## CHLRE_09g386200v5 – RNA-editing substrate-binding complex 6 protein domain-containing protein in Chlamydomonas reinhardtii

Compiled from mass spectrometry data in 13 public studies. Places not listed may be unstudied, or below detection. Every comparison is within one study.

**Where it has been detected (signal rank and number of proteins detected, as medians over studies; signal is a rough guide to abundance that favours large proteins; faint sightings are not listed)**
cultured cells  rank 1100 of 2600 (11 studies, middle half 990 to 1400)

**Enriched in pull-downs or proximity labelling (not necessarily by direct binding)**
HA-tagged uS3 pull-down (chloramphenicol) vs wild-type untagged control pull-down, in anti-HA pull-downs from Chlamydomonas reinhardtii cells: 130× (n=3)
uL5c-HA pull-down vs untagged control, both at 25 °C, in anti-HA pull-downs of plastid ribosomes (uL5c-HA) from Chlamydomonas reinhardtii CC-1690 cells vs anti-HA pull-downs from Chlamydomonas reinhardtii CC-1690 cells without HA-tagged protein: 19× (n=3)